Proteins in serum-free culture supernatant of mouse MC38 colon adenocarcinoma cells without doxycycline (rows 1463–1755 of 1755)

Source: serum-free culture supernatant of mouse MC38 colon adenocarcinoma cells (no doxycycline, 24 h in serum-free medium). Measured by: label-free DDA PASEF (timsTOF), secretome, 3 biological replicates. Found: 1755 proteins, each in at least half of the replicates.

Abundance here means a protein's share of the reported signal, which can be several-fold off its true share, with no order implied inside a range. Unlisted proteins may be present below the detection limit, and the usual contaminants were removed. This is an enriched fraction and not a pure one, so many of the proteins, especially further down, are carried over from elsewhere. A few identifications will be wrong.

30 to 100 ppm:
ATP-dependent translocase ABCB1 (Abcb1b); Abl interactor 2 (Abi2); BRISC complex subunit Abraxas 2 (Abraxas2); Lysophosphatidic acid phosphatase type 6 (Acp6); Long-chain-fatty-acid--CoA ligase 4 (Acsl4); Actin, cytoplasmic 1 (Actb); Disintegrin and metalloproteinase domain-containing protein 15 (Adam15); A disintegrin and metalloproteinase with thrombospondin motifs 1 (Adamts1); Adenosine kinase (Adk); S-adenosylhomocysteine hydrolase-like protein 1 (Ahcyl1); Aminoacyl tRNA synthase complex-interacting multifunctional protein 2 (Aimp2); 1,5-anhydro-D-fructose reductase (Akr1e2); Fructose-bisphosphate aldolase B (Aldob); RNA demethylase ALKBH5 (Alkbh5); Angiogenin (Ang); Rabankyrin-5 (Ankfy1); Aminopeptidase N (Anpep); Annexin A3 (Anxa3); Acylamino-acid-releasing enzyme (Apeh); ADP-ribosylation factor GTPase-activating protein 2 (Arfgap2); ADP-ribosylation factor-like protein 3 (Arl3).
Cyclic AMP-dependent transcription factor ATF-6 beta (Atf6b); V-type proton ATPase subunit D (Atp6v1d); V-type proton ATPase subunit E 1 (Atp6v1e1); Ataxin-2 (Atxn2); BAG family molecular chaperone regulator 2 (Bag2); BCAS3 microtubule associated cell migration factor (Bcas3); Protein bicaudal D homolog 2 (Bicd2); Bridging integrator 2 (Bin2); Basigin (Bsg); Complement component 1 Q subcomponent-binding protein, mitochondrial (C1qbp); Histone-arginine methyltransferase CARM1 (Carm1); Carnosine N-methyltransferase (Carnmt1); Cerebellin-4 (Cbln4); Cell division cycle and apoptosis regulator protein 1 (Ccar1); Endosialin (Cd248); Complement factor H (Cfh); Cofilin-2 (Cfl2); Choline/ethanolamine kinase (Chkb); Carbohydrate sulfotransferase 12 (Chst12); Clathrin interactor 1 (Clint1); CCR4-NOT transcription complex subunit 9 (Cnot9).
Collagen alpha-1(IV) chain (Col4a1); Coronin-7 (Coro7); Dihydropyrimidinase-related protein 1 (Crmp1); Cullin-1 (Cul1); DNA fragmentation factor subunit alpha (Dffa); Dihydrolipoyl dehydrogenase, mitochondrial (Dld); Disks large homolog 3 (Dlg3); Dedicator of cytokinesis protein 7 (Dock7); Dipeptidyl peptidase 9 (Dpp9); Dihydropyrimidinase-related protein 3 (Dpysl3); Dystonin (Dst); Dual specificity protein phosphatase 3 (Dusp3); EGF-like repeat and discoidin I-like domain-containing protein 3 (Edil3); 116 kDa U5 small nuclear ribonucleoprotein component (Eftud2); Beta-enolase (Eno3); Band 4.1-like protein 1 (Epb41l1); Exostosin-1 (Ext1); Alpha-ketoglutarate-dependent dioxygenase FTO (Fto); N-acetylgalactosaminyltransferase 7 (Galnt7); Guanylate-binding protein 2 (Gbp2); 2-amino-3-ketobutyrate coenzyme A ligase, mitochondrial (Gcat).
Growth/differentiation factor 15 (Gdf15); ATPase GET3 (Get3); ADP-ribosylation factor-binding protein GGA1 (Gga1); N-acetyllactosaminide alpha-1,3-galactosyltransferase (Ggta1); GRB10-interacting GYF protein 2 (Gigyf2); ARF GTPase-activating protein GIT2 (Git2); Gap junction alpha-1 protein (Gja1); D-glucuronyl C5-epimerase (Glce); Mannose-1-phosphate guanylyltransferase catalytic subunit beta (Gmppb); Guanine nucleotide-binding protein G(I)/G(S)/G(T) subunit beta-2 (Gnb2); Golgin subfamily A member 3 (Golga3); Golgi phosphoprotein 3 (Golph3); Glutathione peroxidase 1 (Gpx1); GrpE protein homolog 1, mitochondrial (Grpel1); Glutathione S-transferase Mu 2 (Gstm2); Hydroxyacylglutathione hydrolase, mitochondrial (Hagh); Histone deacetylase 1 (Hdac1); HEAT repeat-containing protein 5A (Heatr5a); Protein HEG homolog 1 (Heg1); Heterogeneous nuclear ribonucleoprotein A0 (Hnrnpa0); Peroxisomal multifunctional enzyme type 2 (Hsd17b4).
HSPB1-associated protein 1 (Hspbap1); 17S U2 SnRNP complex component HTATSF1 (Htatsf1); Interleukin-1 receptor-like 1 (Il1rl1); Scaffold protein ILK (Ilk); Inositol monophosphatase 2 (Impa2); Importin-11 (Ipo11); Importin-8 (Ipo8); Probable E3 ubiquitin-protein ligase IRF2BPL (Irf2bpl); Ubiquitin-like protein ISG15 (Isg15); Integrin alpha-5 (Itga5); Integral membrane protein 2B (Itm2b); Protein jagged-1 (Jag1); Jupiter microtubule associated homolog 1 (Jpt1); Kinesin-like protein KIF23 (Kif23); Kinetochore-associated protein 1 (Kntc1); Endoribonuclease LACTB2 (Lactb2); LanC-like protein 2 (Lancl2); RNA polymerase-associated protein LEO1 (Leo1); Lysosomal acid lipase/cholesteryl ester hydrolase (Lipa); Lipoprotein lipase (Lpl); Leucine-rich repeat flightless-interacting protein 2 (Lrrfip2).
Mannosyl-oligosaccharide 1,2-alpha-mannosidase IA (Man1a1); Mannosyl-oligosaccharide 1,2-alpha-mannosidase IB (Man1a2); Microtubule-associated protein 6 (Map6); DNA replication licensing factor MCM3 (Mcm3); Mediator of DNA damage checkpoint protein 1 (Mdc1); Stromelysin-3 (Mmp11); 55 kDa erythrocyte membrane protein (Mpp1); Nuclear cap-binding protein subunit 2 (Ncbp2); NHL repeat-containing protein 3 (Nhlrc3); Omega-amidase NIT2 (Nit2); N-myc-interactor (Nmi); U3 small nucleolar RNA-associated protein NOL7 (Nol7); Nucleolar protein 56 (Nop56); RNA cytosine C(5)-methyltransferase NSUN2 (Nsun2); 7-methylguanosine phosphate-specific 5'-nucleotidase (Nt5c3b); Mimecan (Ogn); Protein OS-9 (Os9); PRKC apoptosis WT1 regulator protein (Pawr); PEST proteolytic signal-containing nuclear protein (Pcnp); Programmed cell death protein 6 (Pdcd6); Platelet-derived growth factor receptor beta (Pdgfrb).
Urokinase plasminogen activator surface receptor (Plaur); 1-phosphatidylinositol 4,5-bisphosphate phosphodiesterase delta-1 (Plcd1); Pleckstrin homology domain-containing family O member 2 (Plekho2); DNA-directed RNA polymerases I and III subunit RPAC1 (Polr1c); DNA-directed RNA polymerases I, II, and III subunit RPABC1 (Polr2e); DNA-directed RNA polymerase II subunit RPB9 (Polr2i); Protein phosphatase 1A (Ppm1a); Phostensin (Ppp1r18); Protein phosphatase 3 catalytic subunit alpha (Ppp3ca); Serine/threonine-protein phosphatase 4 catalytic subunit (Ppp4c); Peroxiredoxin-4 (Prdx4); cAMP-dependent protein kinase type II-alpha regulatory subunit (Prkar2a); Serine/threonine-protein kinase PRP4 homolog (Prp4k); Proteasome subunit beta type-10 (Psmb10); 26S proteasome regulatory subunit 10B (Psmc6); Proteasome activator complex subunit 4 (Psme4); Pyrroline-5-carboxylate reductase 3 (Pycr3); Ras-related protein Rab-10 (Rab10); Ras-related protein Rab-11B (Rab11b); Ras-related protein Rab-13 (Rab13); Ras-related protein Rab-35 (Rab35).
Ras-related protein Rab-5C (Rab5c); Rab9 effector protein with kelch motifs (Rabepk); Rab GTPase-activating protein 1 (Rabgap1); UV excision repair protein RAD23 homolog A (Rad23a); RNA-binding protein 24 (Rbm24); Reticulocalbin-1 (Rcn1); N-acylglucosamine 2-epimerase (Renbp); RalBP1-associated Eps domain-containing protein 1 (Reps1); Telomere-associated protein RIF1 (Rif1); Antiviral innate immune response receptor RIG-I (Rigi); Regulator of microtubule dynamics protein 3 (Rmdn3); E3 ubiquitin-protein ligase RNF114 (Rnf114); Rho-associated protein kinase 1 (Rock1); Large ribosomal subunit protein eL13 (Rpl13); Ribonuclease P protein subunit p30 (Rpp30); Replication termination factor 2 (Rtf2); RWD domain-containing protein 1 (Rwdd1); Protein S100-A4 (S100a4); Protein SEC13 homolog (Sec13); Semaphorin-3A (Sema3a); Septin-6 (Septin6).
Splicing factor 3A subunit 2 (Sf3a2); Epsilon-sarcoglycan (Sgce); Superkiller complex protein 8 (Skic8); Monocarboxylate transporter 4 (Slc16a3); Solute carrier family 2, facilitated glucose transporter member 1 (Slc2a1); Nonsense-mediated mRNA decay factor SMG9 (Smg9); Acid sphingomyelinase-like phosphodiesterase 3b (Smpdl3b); Spermatogenesis-associated serine-rich protein 2 (Spats2); Signal recognition particle subunit SRP68 (Srp68); Signal transducing adapter molecule 2 (Stam2); STAM-binding protein (Stambp); Stanniocalcin-2 (Stc2); Striatin (Strn); Syntaxin-4 (Stx4); Transcription elongation factor SPT6 (Supt6h); Deoxyribonuclease TATDN1 (Tatdn1); F-box-like/WD repeat-containing protein TBL1X (Tbl1x); Transcription elongation factor A protein-like 8 (Tceal8); Thrombospondin-1 (Thbs1); Tight junction protein 1 (Tjp1); Tight junction protein 2 (Tjp2).
Triokinase/FMN cyclase (Tkfc); Tumor necrosis factor-inducible gene 6 protein (Tnfaip6); Tripeptidyl-peptidase 2 (Tpp2); tRNA (guanine(37)-N(1))-methyltransferase (Trmt5); Tetratricopeptide repeat protein 9C (Ttc9c); Gamma-tubulin complex component 2 (Tubgcp2); Thioredoxin domain-containing protein 12 (Txndc12); Uveal autoantigen with coiled-coil domains and ankyrin repeats (Uaca); Ubiquitin domain-containing protein 2 (Ubtd2); Protein unc-119 homolog B (Unc119b); WAP four-disulfide core domain protein 1 (Wfdc1); Xylosyltransferase 1 (Xylt1); Threonylcarbamoyl-AMP synthase (Yrdc); YTH domain-containing family protein 1 (Ythdf1); YTH domain-containing family protein 3 (Ythdf3); Zinc finger CCCH domain-containing protein 4 (Zc3h4); Abscission/NoCut checkpoint regulator (Zfyve19); E3 ubiquitin-protein ligase ZNF598 (Znf598); Zinc finger protein 638 (Znf638); Centromere/kinetochore protein zw10 homolog (Zw10).

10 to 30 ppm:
Aggrecan core protein (Acan); Beta-centractin (Actr1b); Protein ELYS (Ahctf1); AP-2 complex subunit alpha-1 (Ap2a1); AP-2 complex subunit mu (Ap2m1); Galactosylgalactosylxylosylprotein 3-beta-glucuronosyltransferase 3 (B3gat3); BRO1 domain-containing protein BROX (Brox); Multifunctional protein CAD (Cad); Calmodulin-regulated spectrin-associated protein 1 (Camsap1); Peripheral plasma membrane protein CASK (Cask); Catalase (Cat); Coiled-coil and C2 domain-containing protein 1B (Cc2d1b); Chromodomain-helicase-DNA-binding protein 9 (Chd9).
CCR4-NOT transcription complex subunit 3 (Cnot3); Protein canopy homolog 2 (Cnpy2); Collagen alpha-2(IV) chain (Col4a2); Procollagen galactosyltransferase 1 (Colgalt1); COMM domain-containing protein 3 (Commd3); C-terminal-binding protein 1 (Ctbp1); C-terminal-binding protein 2 (Ctbp2); Cullin-4A (Cul4a); Dual specificity protein phosphatase 12 (Dusp12); Tumor necrosis factor receptor superfamily member 27 (Eda2r); Eukaryotic translation elongation factor 1 epsilon-1 (Eef1e1); Protein EFR3 homolog A (Efr3a); Eukaryotic translation initiation factor 1A (Eif1a).
Probable RNA-binding protein EIF1AD (Eif1ad); Echinoderm microtubule-associated protein-like 4 (Eml4); Ephrin type-A receptor 2 (Epha2); Exostosin-2 (Ext2); Formin-like protein 2 (Fmnl2); Formin-binding protein 1 (Fnbp1); Ferritin light chain 1 (Ftl1); General transcription factor IIF subunit 2 (Gtf2f2); Histone H1.5 (H1-5); Hepatoma-derived growth factor-related protein 2 (Hdgfl2); Insulin-like growth factor-binding protein 5 (Igfbp5); Integrator complex subunit 13 (IntS13); Kinesin-like protein KIF15 (Kif15).
Protein LTV1 homolog (Ltv1); Luc7-like protein 3 (Luc7l3); Leucine zipper protein 1 (Luzp1); Muscleblind-like protein 2 (Mbnl2); RNA N(6)-adenosine-methyltransferase METTL16 (Mettl16); Mannosyl-oligosaccharide glucosidase (Mogs); Myeloid-derived growth factor (Mydgf); Nuclear pore complex protein Nup93 (Nup93); RNA polymerase II-associated factor 1 homolog (Paf1); Phosphatase and actin regulator 4 (Phactr4); DNA-directed RNA polymerase II subunit RPB1 (Polr2a); Nuclear envelope pore membrane protein POM 121 (Pom121); Serine/threonine-protein phosphatase PP1-beta catalytic subunit (Ppp1cb).
Polypyrimidine tract-binding protein 2 (Ptbp2); Pleiotrophin (Ptn); Protein tyrosine phosphatase type IVA 2 (Ptp4a2); Receptor-type tyrosine-protein phosphatase S (Ptprs); Ras-related protein Rab-8B (Rab8b); E3 ubiquitin-protein ligase RNF149 (Rnf149); Large ribosomal subunit protein eL20 (Rpl18a); Large ribosomal subunit protein eL28 (Rpl28); U3 small nucleolar RNA-interacting protein 2 (Rrp9); RNA polymerase-associated protein RTF1 homolog (Rtf1); Selenoprotein F (Selenof); Septin-10 (Septin10); Solute carrier family 12 member 2 (Slc12a2).
Striatin-4 (Strn4); Syntaxin-12 (Stx12); Pre-mRNA-splicing factor SYF2 (Syf2); TGF-beta receptor type-2 (Tgfbr2); Transmembrane protein 132C (Tmem132c); Heat shock protein 75 kDa, mitochondrial (Trap1); E3 ubiquitin-protein ligase TRIP12 (Trip12); Tubulin alpha-4A chain (Tuba4a); Ubiquitin-conjugating enzyme E2 G2 (Ube2g2); Uridine 5'-monophosphate synthase (Umps); Ubiquitin carboxyl-terminal hydrolase 8 (Usp8); Protein virilizer homolog (Virma); Serine/threonine-protein kinase WNK1 (Wnk1).
Zinc finger protein 703 (Znf703); Zinc finger Ran-binding domain-containing protein 2 (Zranb2).

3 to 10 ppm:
Autotaxin (Enpp2); Serine/threonine-protein kinase 25 (Stk25); Transportin-2 (Tnpo2); Ubiquitin-conjugating enzyme E2 variant 2 (Ube2v2).